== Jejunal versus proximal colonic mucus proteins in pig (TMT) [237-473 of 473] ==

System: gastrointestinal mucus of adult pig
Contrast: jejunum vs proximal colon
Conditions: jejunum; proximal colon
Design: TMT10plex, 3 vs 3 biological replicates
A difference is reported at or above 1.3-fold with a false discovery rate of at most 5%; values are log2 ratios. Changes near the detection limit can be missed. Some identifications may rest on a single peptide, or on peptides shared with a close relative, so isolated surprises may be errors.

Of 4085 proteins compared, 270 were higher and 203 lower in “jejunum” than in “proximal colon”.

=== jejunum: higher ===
CNOT10, CCR4-NOT transcription complex subunit 10 | +0.7, 3/3 agree
ALDH1A1, Aldehyde dehydrogenase 1 family member A1 | +0.7, 3/3 agree
TIMM8A, Mitochondrial import inner membrane translocase subunit Tim8 A isoform 1 | +0.7, 3/3 agree
STAP2, Signal transducing adaptor family member 2 | +0.7, 3/3 agree
RIPK3, Receptor-interacting serine/threonine kinase 3 | +0.7, 3/3 agree
AGMAT, Agmatinase | +0.7, 3/3 agree
WDR91, WD repeat domain 91 | +0.6, 3/3 agree
ABHD6, Abhydrolase domain containing 6 | +0.6, 3/3 agree
AKR7A2, Uncharacterized protein | +0.6, 3/3 agree
AGPAT2, 1-acyl-sn-glycerol-3-phosphate acyltransferase | +0.6, 3/3 agree
CCDC12, Coiled-coil domain containing 12 | +0.6, 3/3 agree
HSPA1B, Heat shock 70 kDa protein 1B | +0.6, 3/3 agree
LOC100621352, Sulfotransferase | +0.6, 3/3 agree
RFC3, Replication factor C subunit 3 | +0.6, 3/3 agree
GSTO1, Glutathione S-transferase omega-1 | +0.6, 3/3 agree
ARHGAP5, Rho GTPase activating protein 5 | +0.6, 3/3 agree
GOLGA3, Golgin A3 | +0.6, 3/3 agree
SPATA13, Uncharacterized protein | +0.6, 3/3 agree
CASP7, Caspase 7 | +0.6, 3/3 agree
LOC100521229, Alkaline phosphatase | +0.6, 3/3 agree
EVL, Enah/Vasp-like | +0.6, 3/3 agree
BAX, Uncharacterized protein | +0.6, 3/3 agree
NAALADL1, N-acetylated alpha-linked acidic dipeptidase like 1 | +0.6, 3/3 agree
P4HB, Prolyl 4-hydroxylase subunit beta | +0.6, 3/3 agree
CNPY3, Protein canopy homolog 3 | +0.6, 3/3 agree
DPP4, Dipeptidyl peptidase 4 | +0.6, 3/3 agree
LOC110261008, 17beta-estradiol 17-dehydrogenase | +0.6, 3/3 agree
BRI3BP, BRI3 binding protein | +0.6, 3/3 agree
BPNT1, 3'(2'), 5'-bisphosphate nucleotidase 1 | +0.6, 3/3 agree
LOC100155534, Stromal cell derived factor 2 like 1 | +0.6, 3/3 agree
AOC1, Diamine oxidase [copper-containing] | +0.6, 3/3 agree
PLEK2, Pleckstrin 2 | +0.6, 3/3 agree
SLC25A4, Solute carrier family 25 member 4 | +0.6, 3/3 agree
CLIC5, Chloride intracellular channel protein | +0.6, 3/3 agree
TMA7, Translation machinery associated 7 homolog | +0.6, 3/3 agree
CHMP2B, Charged multivesicular body protein 2B | +0.6, 3/3 agree
DDC, Aromatic-L-amino-acid decarboxylase | +0.6, 3/3 agree
SC4MOL, Methylsterol monooxygenase 1 | +0.6, 3/3 agree
CARHSP1, Calcium regulated heat stable protein 1 | +0.6, 3/3 agree
HTATIP2, HIV-1 Tat interactive protein 2 | +0.6, 3/3 agree
ENPP3, Ectonucleotide pyrophosphatase/phosphodiesterase 3 | +0.6, 3/3 agree
ACE, Uncharacterized protein | +0.6, 3/3 agree
ME2, Malic enzyme | +0.6, 3/3 agree
CNDP2, Carnosine dipeptidase 2 | +0.6, 3/3 agree
FXN, Frataxin | +0.6, 3/3 agree
PSME1, Proteasome activator complex subunit 1 | +0.6, 3/3 agree
ETFB, Electron transfer flavoprotein subunit beta | +0.6, 3/3 agree
FRG1, FSHD region gene 1 | +0.6, 3/3 agree
GSK3A, Protein kinase domain-containing protein | +0.6, 3/3 agree
CORO2A, Coronin | +0.6, 3/3 agree
SH3GL2, SH3 domain containing GRB2 like 2, endophilin A1 | +0.6, 3/3 agree
CAT, Catalase | +0.6, 3/3 agree
MOGAT2, Monoacylglycerol O-acyltransferase 2 | +0.6, 3/3 agree
ANXA4, Annexin A4 | +0.6, 3/3 agree
CRYL1, Lambda-crystallin homolog | +0.6, 3/3 agree
HSD17B4, Hydroxysteroid 17-beta dehydrogenase 4 | +0.6, 3/3 agree
NLRP6, NLR family pyrin domain containing 6 | +0.6, 3/3 agree
PGM2, Phosphoglucomutase 2 | +0.6, 3/3 agree
A0A5G2QXZ4, Glutathione S-transferase | +0.6, 3/3 agree
GNA11, Guanine nucleotide-binding protein subunit alpha-11 | +0.5, 3/3 agree
ACOT11, Acyl-CoA thioesterase 11 | +0.5, 3/3 agree
POR, NADPH--cytochrome P450 reductase | +0.5, 3/3 agree
ACOX1, Acyl-coenzyme A oxidase | +0.5, 3/3 agree
ACO2, Aconitate hydratase, mitochondrial | +0.5, 3/3 agree
EPHX2, Bifunctional epoxide hydrolase 2 | +0.5, 3/3 agree
CAPN13, Calpain 13 | +0.5, 3/3 agree
LOC100513291, Uncharacterized protein | +0.5, 3/3 agree
DENND2D, DENN domain containing 2D | +0.5, 3/3 agree
PDK3, Pyruvate dehydrogenase kinase 3 | +0.5, 3/3 agree
ATP1B1, Sodium/potassium-transporting ATPase subunit beta-1 | +0.5, 3/3 agree
ATP5IF1, ATPase inhibitor, mitochondrial | +0.5, 3/3 agree
ABCB11, ATP binding cassette subfamily B member 11 | +0.5, 3/3 agree
MEP1A, Uncharacterized protein | +0.5, 3/3 agree
PDXP, Pyridoxal phosphatase | +0.5, 3/3 agree
UGT2A3, UDP glucuronosyltransferase family 2 member A3 | +0.5, 3/3 agree
NUDT12, Nudix hydrolase 12 | +0.5, 3/3 agree
LAP3, Cytosol aminopeptidase | +0.5, 3/3 agree
LSM7, LSM7 homolog, U6 small nuclear RNA and mRNA degradation associated | +0.5, 3/3 agree
ALDH5A1, Uncharacterized protein | +0.5, 3/3 agree
ERAP1, Aminopeptidase | +0.5, 3/3 agree
HAGH, Uncharacterized protein | +0.5, 3/3 agree
EPHX1, Epoxide hydrolase | +0.5, 3/3 agree
GLS, Glutaminase | +0.5, 3/3 agree
THOC7, THO complex 7 | +0.5, 3/3 agree
ASRGL1, Asparaginase and isoaspartyl peptidase 1 | +0.5, 3/3 agree
TAP2, Uncharacterized protein | +0.5, 3/3 agree
ALDH6A1, Aldehyde dehydrogenase 6 family member A1 | +0.5, 3/3 agree
CLEC16A, C-type lectin domain containing 16A | +0.5, 3/3 agree
COMT, Catechol O-methyltransferase | +0.5, 3/3 agree
PLCB3, 1-phosphatidylinositol 4,5-bisphosphate phosphodiesterase | +0.5, 3/3 agree
ACAD11, Acyl-CoA dehydrogenase family member 11 | +0.5, 3/3 agree
NBAS, Neuroblastoma amplified sequence | +0.5, 3/3 agree
MICALL2, MICAL like 2 | +0.5, 3/3 agree
SELENOW, Selenoprotein W | +0.5, 3/3 agree
SMU1, Uncharacterized protein | +0.5, 3/3 agree
PPA1, Pyrophosphatase (inorganic) 1 | +0.5, 3/3 agree
DNPEP, Aspartyl aminopeptidase | +0.5, 3/3 agree
ABCB1, Uncharacterized protein | +0.5, 3/3 agree
ZNFX1, Zinc finger NFX1-type containing 1 | +0.5, 3/3 agree
ADPRHL2, ADP-ribosylhydrolase like 2 | +0.5, 3/3 agree
HAAO, 3-hydroxyanthranilate 3,4-dioxygenase | +0.5, 3/3 agree
LOC100518860, Multidrug resistance-associated protein 4 | +0.5, 3/3 agree
PURA, Purine rich element binding protein A | +0.5, 3/3 agree
RBP4, Retinol-binding protein | +0.5, 3/3 agree
FIS1, Mitochondrial fission 1 protein | +0.5, 3/3 agree
HS1BP3, HCLS1 binding protein 3 | +0.5, 3/3 agree
ISG20, Interferon stimulated exonuclease gene 20 | +0.5, 3/3 agree
PECR, Peroxisomal trans-2-enoyl-CoA reductase | +0.5, 3/3 agree
FBP1, Fructose-1,6-bisphosphatase 1 | +0.5, 3/3 agree
TAP1, Transporter 1, ATP binding cassette subfamily B member | +0.5, 3/3 agree
P51781, Glutathione S-transferase alpha M14 | +0.5, 3/3 agree
RIDA, 2-iminobutanoate/2-iminopropanoate deaminase | +0.5, 3/3 agree
HNF4G, Hepatocyte nuclear factor 4 gamma | +0.5, 3/3 agree
PEPD, Peptidase D | +0.5, 3/3 agree
ACOT13, Acyl-CoA thioesterase 13 | +0.5, 3/3 agree
DAO, D-amino-acid oxidase | +0.5, 3/3 agree
CASP6, Caspase 6 | +0.5, 3/3 agree
NIT1, Nitrilase 1 | +0.5, 3/3 agree
FLNB, Filamin B | +0.5, 3/3 agree
PPA2, Pyrophosphatase (inorganic) 2 | +0.5, 3/3 agree
CD2, Uncharacterized protein | +0.4, 3/3 agree
SMPDL3B, Sphingomyelin phosphodiesterase acid like 3B | +0.4, 3/3 agree
GOT1, Aspartate aminotransferase, cytoplasmic | +0.4, 3/3 agree
LY75, Uncharacterized protein | +0.4, 3/3 agree
USP46, Ubiquitin specific peptidase 46 | +0.4, 3/3 agree
BUB3, BUB3 mitotic checkpoint protein | +0.4, 3/3 agree
CYB5A, Cytochrome b5 | +0.4, 3/3 agree
ERP29, Endoplasmic reticulum resident protein 29 | +0.4, 3/3 agree
PAFAH2, Platelet activating factor acetylhydrolase 2 | +0.4, 3/3 agree
SLC25A22, Mitochondrial glutamate carrier 1 isoform X1 | +0.4, 3/3 agree
SLC25A15, Solute carrier family 25 member 15 | +0.4, 3/3 agree
AKR1A1, Aldo-keto reductase family 1 member A1 | +0.4, 3/3 agree
LOC100523310, GB1/RHD3-type G domain-containing protein | +0.4, 3/3 agree
ASS1, Argininosuccinate synthase 1 | +0.4, 3/3 agree
LEMD3, Uncharacterized protein | +0.4, 3/3 agree
IFIT2, Interferon induced protein with tetratricopeptide repeats 2 | +0.4, 3/3 agree
CORO1A, Coronin-1A | +0.4, 3/3 agree
SRSF3, Serine and arginine rich splicing factor 3 | +0.4, 3/3 agree
ABCD3, ATP binding cassette subfamily D member 3 | +0.4, 3/3 agree
LOC100739561, Glycerophosphodiester phosphodiesterase domain containing 1 | +0.4, 3/3 agree
ALDH2, Aldehyde dehydrogenase, mitochondrial | +0.4, 3/3 agree
SSBP1, Single stranded DNA binding protein 1 | +0.4, 3/3 agree
METAP1, Methionine aminopeptidase | +0.4, 3/3 agree
ENDOG, Endonuclease | +0.4, 3/3 agree
SEPHS2, Selenide, water dikinase 2 | +0.4, 3/3 agree
IFIT1, Interferon-stimulated protein 60 | +0.4, 3/3 agree
SDHB, Succinate dehydrogenase [ubiquinone] iron-sulfur subunit, mitochondrial | +0.4, 3/3 agree
RPS12, Small ribosomal subunit protein eS12 | +0.4, 3/3 agree
ADA, Adenosine deaminase | +0.4, 3/3 agree
PDE4DIP, Phosphodiesterase 4D interacting protein | +0.4, 3/3 agree
KRT20, Keratin, type I cytoskeletal 20 | +0.4, 3/3 agree
ARPC1A, Actin-related protein 2/3 complex subunit | +0.4, 3/3 agree

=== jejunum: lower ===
HOOK3, Hook microtubule tethering protein 3 | -0.6, 3/3 agree
TMEM68, Transmembrane protein 68 | -0.6, 3/3 agree
AHCYL2, Adenosylhomocysteinase like 2 | -0.6, 3/3 agree
MYO1B, Myosin IB | -0.6, 3/3 agree
PET100, Protein PET100 homolog, mitochondrial | -0.6, 3/3 agree
ANKRD22, Ankyrin repeat domain 22 | -0.6, 3/3 agree
NT5E, 5'-nucleotidase ecto | -0.6, 3/3 agree
P15981, SLA class II histocompatibility antigen, DQ haplotype D alpha chain | -0.5, 3/3 agree
CA2, Carbonic anhydrase 2 | -0.5, 3/3 agree
PLBD1, Guanylate cyclase | -0.5, 3/3 agree
VPS35L, UPF0505 protein C16orf62 isoform 1 | -0.5, 3/3 agree
GOLGA7, Golgin A7 | -0.5, 3/3 agree
SERPINB8, Serpin B8 isoform a | -0.5, 3/3 agree
SQOR, Sulfide:quinone oxidoreductase, mitochondrial | -0.5, 3/3 agree
MRPS10, Mitochondrial ribosomal protein S10 | -0.5, 3/3 agree
LITAF, Lipopolysaccharide induced TNF factor | -0.5, 3/3 agree
DBR1, Debranching RNA lariats 1 | -0.5, 3/3 agree
BCAT1, Branched-chain-amino-acid aminotransferase | -0.5, 3/3 agree
ARAP1, ArfGAP with RhoGAP domain, ankyrin repeat and PH domain 1 | -0.5, 3/3 agree
LOC102158679, Uncharacterized protein | -0.5, 3/3 agree
RFK, Riboflavin kinase | -0.5, 3/3 agree
PLOD3, Procollagen-lysine,2-oxoglutarate 5-dioxygenase 3 | -0.5, 3/3 agree
GALNT8, Polypeptide N-acetylgalactosaminyltransferase | -0.5, 3/3 agree
F13A1, Coagulation factor XIII A chain | -0.5, 3/3 agree
MPO, Myeloperoxidase | -0.5, 3/3 agree
HID1, HID1 domain containing | -0.5, 3/3 agree
MAL2, MAL2 proteolipid protein | -0.5, 3/3 agree
ELANE, Elastase, neutrophil expressed | -0.5, 3/3 agree
MSH6, DNA mismatch repair protein | -0.5, 3/3 agree
RNASEK, Ribonuclease K | -0.5, 3/3 agree
S100A6, Protein S100 | -0.5, 3/3 agree
GLG1, Golgi glycoprotein 1 | -0.5, 3/3 agree
FAM111A, Family with sequence similarity 111 member A | -0.5, 3/3 agree
GOLPH3L, Golgi phosphoprotein 3 like | -0.5, 3/3 agree
KPNA2, Karyopherin subunit alpha 2 | -0.5, 3/3 agree
SLC44A4, Choline transporter-like protein 4 | -0.5, 3/3 agree
STIM1, Stromal interaction molecule 1 | -0.5, 3/3 agree
CKAP4, Uncharacterized protein | -0.5, 3/3 agree
LRRC57, Leucine-rich repeat-containing protein 57 | -0.5, 3/3 agree
RNASET2, Ribonuclease T2 | -0.5, 3/3 agree
A0A5G2QCF0, Trans-Golgi network integral membrane protein 2 | -0.5, 3/3 agree
ZBP1, Uncharacterized protein | -0.5, 3/3 agree
GBA, Glucosylceramidase | -0.5, 3/3 agree
CA12, Carbonic anhydrase 12 | -0.5, 3/3 agree
PPM1G, Protein phosphatase, Mg2+/Mn2+ dependent 1G | -0.5, 3/3 agree
PNO1, Partner of NOB1 homolog | -0.5, 3/3 agree
PRXL2A, Peroxiredoxin like 2A | -0.5, 3/3 agree
SLC12A2, Solute carrier family 12 member 2 | -0.4, 3/3 agree
TRAPPC2L, Trafficking protein particle complex 2 like | -0.4, 3/3 agree
PFN2, Profilin 2 | -0.4, 3/3 agree
DYNLRB1, Dynein light chain roadblock | -0.4, 3/3 agree
UBE2A, Ubiquitin conjugating enzyme E2 A | -0.4, 3/3 agree
DOCK1, Dedicator of cytokinesis 1 | -0.4, 3/3 agree
ARHGAP12, Rho GTPase activating protein 12 | -0.4, 3/3 agree
NOSIP, Nitric oxide synthase interacting protein | -0.4, 3/3 agree
JCHAIN, Joining chain of multimeric IgA and IgM | -0.4, 3/3 agree
LCN2, Uncharacterized protein | -0.4, 3/3 agree
UEVLD, UEV and lactate/malate dehyrogenase domains | -0.4, 3/3 agree
RFC1, Replication factor C subunit 1 | -0.4, 3/3 agree
COMMD4, COMM domain containing 4 | -0.4, 3/3 agree
FRMD4B, FERM domain containing 4B | -0.4, 3/3 agree
PLSCR1, Phospholipid scramblase 1 | -0.4, 3/3 agree
SLK, STE20 like kinase | -0.4, 3/3 agree
AP2A2, Adaptor related protein complex 2 subunit alpha 2 | -0.4, 3/3 agree
GIMAP4, GTPase IMAP family member 4 | -0.4, 3/3 agree
SULT1B1, Sulfotransferase | -0.4, 3/3 agree
CMC1, C-X9-C motif containing 1 | -0.4, 3/3 agree
ACTC1, Uncharacterized protein | -0.4, 3/3 agree
CLNS1A, Chloride nucleotide-sensitive channel 1A | -0.4, 3/3 agree
TMED5, GOLD domain-containing protein | -0.4, 3/3 agree
ZMIZ2, Zinc finger MIZ-type containing 2 | -0.4, 3/3 agree
KIAA1217, KIAA1217 | -0.4, 3/3 agree
SPAST, Spastin | -0.4, 3/3 agree
SFXN3, Sidoreflexin | -0.4, 3/3 agree
SLC16A10, Solute carrier family 16 member 10 | -0.4, 3/3 agree
SLC25A17, Solute carrier family 25 member 17 | -0.4, 3/3 agree
TXNIP, Thioredoxin-interacting protein | -0.4, 3/3 agree
RABGGTA, Geranylgeranyl transferase type-2 subunit alpha | -0.4, 3/3 agree
SRXN1, Sulfiredoxin | -0.4, 3/3 agree
RWDD4, RWD domain containing 4 | -0.4, 3/3 agree
SORT1, Sortilin | -0.4, 3/3 agree
ITGB2, Integrin beta | -0.4, 3/3 agree
DCXR, Dicarbonyl and L-xylulose reductase | -0.4, 3/3 agree
MICAL3, Microtubule associated monooxygenase, calponin and LIM domain containing 3 | -0.4, 3/3 agree
MSH2, DNA_MISMATCH_REPAIR_2 domain-containing protein | -0.4, 3/3 agree